# Protein content of whole mdt-15(tm2182) mutant Caenorhabditis elegans young adults [1-244 of 4888]

Caenorhabditis elegans carrying the tm2182 deletion in mdt-15 were synchronized as L1 larvae and grown on standard plates seeded with E. coli to about the young adult stage, then lysed whole for label-free mass spectrometry. MDT-15 is a subunit of the Mediator transcriptional co-activator complex that partners with transcription factors controlling lipid metabolism and stress responses; the study asks whether it is needed for metformin to activate the oxidative stress regulator SKN-1.

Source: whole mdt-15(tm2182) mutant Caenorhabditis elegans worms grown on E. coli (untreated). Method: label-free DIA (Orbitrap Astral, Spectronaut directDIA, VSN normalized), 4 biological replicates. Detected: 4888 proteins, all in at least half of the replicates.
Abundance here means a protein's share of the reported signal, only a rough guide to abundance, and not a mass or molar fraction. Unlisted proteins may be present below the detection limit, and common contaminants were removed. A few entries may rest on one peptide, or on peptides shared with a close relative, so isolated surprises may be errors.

| gene | description | abundance (%) |
| --- | --- | --- |
| act-1/act-3/act-4 | Actin-1 | 2.6 |
| lev-11 | Tropomyosin isoforms a/b/d/f | 2 |
| vit-5 | Vitellogenin-5 | 1.7 |
| ahcy-1 | Adenosylhomocysteinase | 1.6 |
| eef-1A.1 | Elongation factor 1-alpha | 1.2 |
| vit-6 | Vitellogenin-6 | 1.1 |
| unc-15 | Paramyosin | 1 |
| rps-18 | Small ribosomal subunit protein uS13 | 0.95 |
| atp-1 | ATP synthase subunit alpha, mitochondrial | 0.94 |
| vit-2 | Vitellogenin-2 | 0.91 |
| mlc-3 | Myosin, essential light chain | 0.79 |
| rpl-8 | Large ribosomal subunit protein uL2 | 0.73 |
| ant-1.1 | ADP/ATP translocase | 0.73 |
| F46H5.3 | Probable arginine kinase F46H5.3 | 0.72 |
| hsp-1 | Heat shock protein hsp-1 | 0.71 |
| rps-19 | Small ribosomal subunit protein eS19 | 0.69 |
| par-5 | 14-3-3-like protein 1 | 0.62 |
| rpl-13 | Large ribosomal subunit protein eL13 | 0.61 |
| far-2 | Fatty-acid and retinol-binding protein 2 | 0.58 |
| lbp-6 | Fatty acid-binding protein homolog 6 | 0.55 |
| rps-3A | Small ribosomal subunit protein eS1 | 0.54 |
| rpl-36 | Large ribosomal subunit protein eL36 | 0.54 |
| unc-54 | Myosin-4 | 0.52 |
| lec-1 | 32 kDa beta-galactoside-binding lectin | 0.51 |
| vdac-1 | Probable voltage-dependent anion-selective channel | 0.49 |
| rpl-10L | Large ribosomal subunit protein uL16 | 0.48 |
| rps-25 | Small ribosomal subunit protein eS25 | 0.47 |
| rps-4 | Small ribosomal subunit protein eS4 | 0.46 |
| rpl-6 | Large ribosomal subunit protein eL6 | 0.46 |
| rps-10 | Plectin/S10 N-terminal domain-containing protein | 0.45 |
| rps-8 | Small ribosomal subunit protein eS8 | 0.45 |
| rpl-19 | Large ribosomal subunit protein eL19 | 0.44 |
| far-1 | Fatty-acid and retinol-binding protein 1 | 0.44 |
| hsp-90 | Heat shock protein 90 | 0.42 |
| rpl-23A.2 | Large ribosomal subunit protein uL23B | 0.42 |
| rpl-5 | Large ribosomal subunit protein uL18 | 0.42 |
| gpd-2/gpd-3 | Glyceraldehyde-3-phosphate dehydrogenase 2 | 0.42 |
| ndk-1 | Nucleoside diphosphate kinase | 0.41 |
| ftt-2 | 14-3-3-like protein 2 | 0.41 |
| rpl-22 | Large ribosomal subunit protein eL22 | 0.4 |
| vit-4 | Vitellogenin-4 | 0.4 |
| eef-1B.2 | Probable elongation factor 1-beta/1-delta 2 | 0.39 |
| rpl-31 | Large ribosomal subunit protein eL31 | 0.39 |
| rpl-12 | Large ribosomal subunit protein uL11 | 0.38 |
| rpl-14 | Large ribosomal subunit protein eL14 | 0.37 |
| rplp-0 | Large ribosomal subunit protein uL10 | 0.37 |
| clik-1 | Calponin-like protein OV9M | 0.37 |
| acp-1 | Putative acid phosphatase 1 | 0.36 |
| rpl-7A | Large ribosomal subunit protein eL8 | 0.36 |
| rack-1 | Small ribosomal subunit protein RACK1 | 0.35 |
| mlc-1 | Myosin regulatory light chain 1 | 0.35 |
| rpl-3 | Large ribosomal subunit protein uL3 | 0.35 |
| mdh-2 | Malate dehydrogenase, mitochondrial | 0.34 |
| vha-12 | V-type proton ATPase subunit B 1 | 0.34 |
| ubq-1/ubq-2 | Polyubiquitin-A | 0.34 |
| rpl-4 | Large ribosomal subunit protein uL4 | 0.33 |
| rps-28 | Small ribosomal subunit protein eS28 | 0.33 |
| rps-2 | Small ribosomal subunit protein uS5 | 0.33 |
| cpn-3 | Calponin-homology (CH) domain-containing protein | 0.33 |
| rpl-27 | Large ribosomal subunit protein eL27 | 0.33 |
| tba-1 | Tubulin alpha chain | 0.33 |
| rpl-35 | Large ribosomal subunit protein uL29 | 0.32 |
| eef-1B.1 | Probable elongation factor 1-beta/1-delta 1 | 0.32 |
| pdi-3 | Protein disulfide-isomerase | 0.31 |
| eef-2 | Elongation factor 2 | 0.31 |
| vit-3 | Vitellogenin-3 | 0.31 |
| rpl-26 | Large ribosomal subunit protein uL24 | 0.3 |
| gln-3 | Glutamine synthetase | 0.29 |
| unc-27 | Troponin I 2 | 0.28 |
| cyc-2.1 | Cytochrome c 2.1 | 0.28 |
| ifb-1 | Intermediate filament protein ifb-1 | 0.28 |
| ucr-1 | Cytochrome b-c1 complex subunit 1, mitochondrial | 0.28 |
| rpl-18 | Large ribosomal subunit protein eL18 | 0.27 |
| aldo-2 | Fructose-bisphosphate aldolase 2 | 0.27 |
| lec-2 | Galectin domain-containing protein | 0.26 |
| unc-87 | Protein unc-87 | 0.26 |
| rps-23 | Small ribosomal subunit protein uS12 | 0.26 |
| dim-1 | Disorganized muscle protein 1 | 0.25 |
| hsp-4 | Endoplasmic reticulum chaperone BiP homolog | 0.25 |
| rps-3 | Small ribosomal subunit protein uS3 | 0.25 |
| his-1 | Histone H4 | 0.24 |
| rps-6 | Small ribosomal subunit protein eS6 | 0.24 |
| F37C4.5 | Protein F37C4.5 | 0.24 |
| act-5 | Actin | 0.24 |
| cdc-48.2 | Transitional endoplasmic reticulum ATPase homolog 2 | 0.23 |
| atp-2 | ATP synthase subunit beta, mitochondrial | 0.23 |
| rps-9 | Small ribosomal subunit protein uS4 | 0.23 |
| tnt-2 | Troponin T | 0.23 |
| cey-2 | CSD domain-containing protein | 0.22 |
| enol-1 | Enolase | 0.22 |
| rpl-34 | Large ribosomal subunit protein eL34 | 0.22 |
| lec-6 | Galectin | 0.22 |
| fib-1 | rRNA 2'-O-methyltransferase fibrillarin | 0.22 |
| rps-14 | Small ribosomal subunit protein uS11 | 0.22 |
| mup-2 | Troponin T | 0.22 |
| rps-20 | Small ribosomal subunit protein uS10 | 0.21 |
| alh-8 | Probable methylmalonate-semialdehyde/malonate-semialdehyde dehydrogenase [acylating], mitochondrial | 0.21 |
| hsp-3 | Heat shock 70 kDa protein C | 0.21 |
| rps-7 | Small ribosomal subunit protein eS7 | 0.21 |
| rpl-21 | Large ribosomal subunit protein eL21 | 0.2 |
| rps-24 | Small ribosomal subunit protein eS24 | 0.2 |
| rpl-23 | Large ribosomal subunit protein uL14 | 0.2 |
| rps-16 | Small ribosomal subunit protein uS9 | 0.19 |
| CELE_ZC247.1 | 63 kDa sperm flagellar membrane protein | 0.19 |
| eef-1G | Probable elongation factor 1-gamma | 0.19 |
| tbb-2 | Tubulin beta-2 chain | 0.18 |
| rps-13 | Small ribosomal subunit protein uS15 | 0.18 |
| hpo-18 | ATP synthase subunit epsilon, mitochondrial | 0.18 |
| rpl-17 | Large ribosomal subunit protein uL22 | 0.18 |
| alh-1 | Aldehyde dehydrogenase domain-containing protein | 0.18 |
| ifc-2 | Intermediate filament protein ifc-2 | 0.17 |
| cyn-7 | Peptidyl-prolyl cis-trans isomerase 7 | 0.17 |
| atp-5 | ATP synthase subunit d, mitochondrial | 0.17 |
| pfn-1 | Profilin-1 | 0.17 |
| rpl-13A | Large ribosomal subunit protein uL13 | 0.17 |
| prdx-2 | Peroxiredoxin prdx-2 | 0.17 |
| rps-11 | Small ribosomal subunit protein uS17 | 0.17 |
| pdi-1 | Protein disulfide-isomerase 1 | 0.16 |
| rpl-7 | Large ribosomal subunit protein uL30 | 0.16 |
| rps-0 | Small ribosomal subunit protein uS2 | 0.16 |
| srlf-1 | SXP/RAL-2 family protein Ani s 5-like cation-binding domain-containing protein | 0.16 |
| gpd-4 | Glyceraldehyde-3-phosphate dehydrogenase 4 | 0.16 |
| icd-2 | Nascent polypeptide-associated complex subunit alpha | 0.16 |
| sams-1 | Probable S-adenosylmethionine synthase 1 | 0.15 |
| pdi-2 | Protein disulfide-isomerase 2 | 0.15 |
| tkt-1 | transketolase | 0.15 |
| aco-2 | Probable aconitate hydratase, mitochondrial | 0.15 |
| crt-1 | Calreticulin | 0.15 |
| C07D8.6 | NADP-dependent oxidoreductase domain-containing protein | 0.15 |
| gdh-1 | Glutamate dehydrogenase | 0.15 |
| CELE_Y22D7AL.10 | 10 kDa heat shock protein, mitochondrial | 0.15 |
| ifb-2 | Intermediate filament protein ifb-2 | 0.15 |
| nap-1 | Nucleosome assembly protein 1-like 1 | 0.15 |
| rps-17 | Small ribosomal subunit protein eS17 | 0.15 |
| hsp-6 | Heat shock protein hsp-6 | 0.14 |
| tct-1 | Translationally-controlled tumor protein homolog | 0.14 |
| ant-1.4 | ADP/ATP translocase | 0.14 |
| his-2 | Histone H3 | 0.14 |
| rpl-24 | Large ribosomal subunit protein eL24 | 0.14 |
| sip-1 | Stress-induced protein 1 | 0.14 |
| inf-1 | Eukaryotic initiation factor 4A | 0.14 |
| rpl-10a | Large ribosomal subunit protein uL1 | 0.14 |
| vha-8 | V-type proton ATPase subunit E | 0.14 |
| perm-4 | PERMeable eggshell | 0.14 |
| dct-16 | DAF-16/FOXO Controlled, germline Tumor affecting | 0.14 |
| F58F12.1 | ATP synthase subunit delta, mitochondrial | 0.14 |
| rpl-9 | Large ribosomal subunit protein uL6 | 0.13 |
| icd-1 | Transcription factor BTF3 homolog | 0.13 |
| fipr-21 | FIP (Fungus-Induced Protein) Related | 0.13 |
| lmn-1 | Lamin-1 | 0.13 |
| sod-1 | Superoxide dismutase [Cu-Zn] | 0.13 |
| vig-1 | Hyaluronan/mRNA-binding protein domain-containing protein | 0.13 |
| gta-1 | Probable 4-aminobutyrate aminotransferase, mitochondrial | 0.13 |
| pmt-2 | Phosphoethanolamine N-methyltransferase 2 | 0.13 |
| ran-1 | GTP-binding nuclear protein ran-1 | 0.13 |
| calu-1 | Calumenin-like protein | 0.13 |
| CELE_F59B1.2 | Secreted protein | 0.13 |
| ben-1 | Tubulin beta chain | 0.13 |
| cey-4 | CSD domain-containing protein | 0.13 |
| rps-26 | Small ribosomal subunit protein eS26 | 0.13 |
| pck-2 | phosphoenolpyruvate carboxykinase (GTP) | 0.12 |
| vgln-1 | K Homology domain-containing protein | 0.12 |
| cct-2 | T-complex protein 1 subunit beta | 0.12 |
| pdha-1 | Probable pyruvate dehydrogenase E1 component subunit alpha, mitochondrial | 0.12 |
| nex-1 | Annexin | 0.12 |
| oatr-1 | Probable ornithine aminotransferase, mitochondrial | 0.12 |
| atp-3 | ATP synthase subunit O, mitochondrial | 0.12 |
| ttr-16 | Transthyretin-like protein 16 | 0.12 |
| cyn-5 | Peptidyl-prolyl cis-trans isomerase 5 | 0.12 |
| lap-2 | Putative aminopeptidase W07G4.4 | 0.12 |
| vha-13 | V-type proton ATPase catalytic subunit A | 0.12 |
| enpl-1 | Endoplasmin homolog | 0.12 |
| CELE_ZK813.3 | FIP (Fungus-Induced Protein) Related | 0.12 |
| hsp-60 | Chaperonin homolog Hsp-60, mitochondrial | 0.12 |
| pyp-1 | Inorganic pyrophosphatase 1 | 0.12 |
| tsn-1 | Staphylococcal nuclease domain-containing protein 1 | 0.11 |
| idha-1 | Probable isocitrate dehydrogenase [NAD] subunit alpha, mitochondrial | 0.11 |
| rpl-30 | Large ribosomal subunit protein eL30 | 0.11 |
| F01G4.6 | Phosphate carrier protein, mitochondrial | 0.11 |
| CELE_Y71F9AL.9 | CUE domain-containing protein | 0.11 |
| rplp-2.1 | Large ribosomal subunit protein P2 | 0.11 |
| atp-4 | ATP synthase-coupling factor 6, mitochondrial | 0.11 |
| sgt-1 | SGTA homodimerisation domain-containing protein | 0.11 |
| pyk-1 | Pyruvate kinase | 0.11 |
| mel-32 | Serine hydroxymethyltransferase | 0.11 |
| ech-6 | Probable enoyl-CoA hydratase, mitochondrial | 0.11 |
| mig-6 | Papilin | 0.11 |
| F27D4.1 | Probable electron transfer flavoprotein subunit alpha, mitochondrial | 0.11 |
| mua-6 | Intermediate filament protein ifa-2 | 0.11 |
| isp-1 | Cytochrome b-c1 complex subunit Rieske, mitochondrial | 0.11 |
| ftn-2 | Ferritin | 0.11 |
| idh-1 | Isocitrate dehydrogenase | 0.11 |
| hel-1 | Spliceosome RNA helicase DDX39B homolog | 0.11 |
| aldo-1 | Fructose-bisphosphate aldolase 1 | 0.1 |
| cts-1 | Probable citrate synthase, mitochondrial | 0.1 |
| sti-1 | Stress-induced-phosphoprotein 1 | 0.1 |
| mdh-1 | Malate dehydrogenase, cytoplasmic | 0.1 |
| ola-1 | Obg-like ATPase 1 | 0.1 |
| adk-1 | Adenosine kinase | 0.1 |
| cpr-6 | Cathepsin B-like cysteine proteinase 6 | 0.1 |
| cey-3 | CSD domain-containing protein | 0.099 |
| CELE_Y69A2AR.18 | ATP synthase subunit gamma, mitochondrial | 0.099 |
| clec-63 | C-type LECtin | 0.099 |
| tald-1 | Transaldolase | 0.098 |
| tufm-1 | Elongation factor Tu, mitochondrial | 0.098 |
| sec-61.b | Protein transport protein Sec61 subunit beta | 0.098 |
| phb-1 | Mitochondrial prohibitin complex protein 1 | 0.098 |
| C32F10.8 | alanine transaminase | 0.097 |
| fln-1 | Calponin-homology (CH) domain-containing protein | 0.096 |
| cox-6b | Cytochrome oxidase c subunit VIb | 0.094 |
| pes-9 | Peptidase M20 dimerisation domain-containing protein | 0.094 |
| got-2.2 | Aspartate aminotransferase | 0.093 |
| gtbp-1 | Ras GTPase-activating protein-binding protein gtbp-1 | 0.092 |
| prdx-3 | Probable peroxiredoxin prdx-3 | 0.092 |
| tpi-1 | Triosephosphate isomerase | 0.091 |
| CELE_H03A11.2 | NLPC_P60 domain-containing protein | 0.089 |
| eif-6 | Eukaryotic translation initiation factor 6 | 0.088 |
| rpl-23A.1 | Large ribosomal subunit protein uL23A | 0.086 |
| lea-1 | Plant Late Embryo Abundant (LEA) related | 0.085 |
| rplp-1 | Large ribosomal subunit protein P1 | 0.085 |
| anc-1 | Nuclear anchorage protein 1 | 0.085 |
| CELE_T23E7.2 | Aggrecan core protein | 0.085 |
| ule-5 | Uterine Lumin Expressed/locailized | 0.085 |
| dlat-1 | Dihydrolipoyllysine-residue acetyltransferase component of pyruvate dehydrogenase complex, mitochondrial | 0.085 |
| CELE_Y59E9AR.1 | Major sperm protein | 0.085 |
| fum-1 | Probable fumarate hydratase, mitochondrial | 0.084 |
| rpl-15 | Large ribosomal subunit protein eL15 | 0.083 |
| rpl-11.2 | Large ribosomal subunit protein uL5B | 0.082 |
| glh-1 | ATP-dependent RNA helicase glh-1 | 0.082 |
| gsr-1 | Glutathione reductase, mitochondrial | 0.082 |
| lbp-2 | Fatty acid-binding protein homolog 2 | 0.082 |
| mif-2 | MIF-like protein mif-2 | 0.082 |
| hpd-1 | 4-hydroxyphenylpyruvate dioxygenase | 0.081 |
| nlt-1 | Non-specific lipid-transfer protein-like 1 | 0.081 |
| rsp-3 | Probable splicing factor, arginine/serine-rich 3 | 0.08 |
| myo-3 | Myosin-3 | 0.08 |
| F49C12.11 | Translation machinery-associated protein 7 homolog | 0.08 |
| CELE_D1054.10 | DUF1525 domain-containing protein | 0.08 |
| pdi-6 | Protein disulfide-isomerase A6 homolog | 0.078 |
| C23G10.2 | RutC family protein C23G10.2 | 0.076 |
| alh-9 | Putative aldehyde dehydrogenase family 7 member A1 homolog | 0.076 |
| cri-3 | Conserved regulator of innate immunity protein 3 | 0.076 |
| ssb-1 | Lupus La protein | 0.075 |
| rpl-39 | Large ribosomal subunit protein eL39 | 0.074 |

As in any whole nematode, actin, tropomyosin, paramyosin and ribosomal proteins lead the list. Vitellogenins (vit-5, vit-6, vit-2, vit-4) are prominent among the most abundant proteins, showing active yolk production in these mutants.